**PC O-37:8**

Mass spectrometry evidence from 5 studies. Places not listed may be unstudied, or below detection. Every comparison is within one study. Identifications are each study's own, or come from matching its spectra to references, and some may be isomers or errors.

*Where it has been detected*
HCT116 spheroids (Homo sapiens) [1 study]
HT-29 spheroids (Homo sapiens) [1 study]
blood plasma (Homo sapiens) [1 study]
lung airways (Mus musculus) [1 study]
lung (Mus musculus) [1 study]
mPDAC1 cells (Mus musculus) [1 study]
pancreatic cancer cells (Mus musculus) [1 study]

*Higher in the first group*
lipid-depleted vs lipid-replete serum, in RPMI, in KrasG12D; Trp53-null mouse pancreatic ductal adenocarcinoma cells (mPDAC1) cultured in RPMI-1640: 2.5-fold (n=3)
arginine supplementation (1.149 mM) vs none, in TIFM with lipid-replete serum, in KrasG12D; Trp53-null mouse pancreatic ductal adenocarcinoma cells (mPDAC1) cultured in TIFM supplemented with 1.149 mM arginine vs KrasG12D; Trp53-null mouse pancreatic ductal adenocarcinoma cells (mPDAC1) cultured in TIFM: 1.8-fold (n=3)